**Saccharomyces cerevisiae Mitochondrial metalloendopeptidase OMA1 (OMA1) [P36163]**

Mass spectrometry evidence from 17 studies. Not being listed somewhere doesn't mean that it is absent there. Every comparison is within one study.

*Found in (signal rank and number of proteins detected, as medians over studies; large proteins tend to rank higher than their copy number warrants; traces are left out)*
  cultured cells — no. 2500 of 3800 (10 studies, middle half 1900 to 2600)

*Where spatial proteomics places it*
  mitochondrion — yeast cells

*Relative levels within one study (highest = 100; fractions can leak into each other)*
  fractions of cultured cells: carbonate-washed membranes 100, ER membranes, Rtn1 immunoisolation 66, crude membranes 50, whole 33
  fractions of cultured cells: 3,000 g pellet 100, 1,000 g pellet 79, 6,000 g pellet 24

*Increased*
  oleate vs glucose as carbon source [whole cells of Saccharomyces cerevisiae strain BY4741]: 2.3× (n=4)

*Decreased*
  desiccated and rehydrated soluble fraction vs total lysate [clarified lysate of Saccharomyces cerevisiae BY4742 cells from log-phase culture]: 3.1× (n=3)

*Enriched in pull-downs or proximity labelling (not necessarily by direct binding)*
  HA-PUB1 WT pull-down vs background control pull-down [anti-HA pull-downs from Saccharomyces cerevisiae cell lysates]: 9.9× (n=5)
  GFP-Mrp17 pull-down vs GFP alone [anti-GFP pull-downs from Saccharomyces cerevisiae cells expressing GFP, induced with galactose for 5 h]: quantified only in GFP-Mrp17 (n=4)
  Phb2-FLAG pull-down vs untagged wild-type control, LDS elution [anti-FLAG pull-downs from lysed mitochondria of Saccharomyces cerevisiae]: 8.7× (n=3)
  Psd1-His vs untagged wild type [Psd1-His containing complexes from mitochondria of Saccharomyces cerevisiae]: 11× (n=4)

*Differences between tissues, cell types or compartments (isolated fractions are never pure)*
  Elo3-isolated ER membranes vs whole cell lysate [Saccharomyces cerevisiae cells expressing Elo3 bait grown in SCD complete medium]: 3.4× higher (n=3)
  Rtn1-isolated ER membranes vs whole cell lysate [Saccharomyces cerevisiae cells expressing Rtn1 bait grown in SCD complete medium]: 3.2× higher (n=3)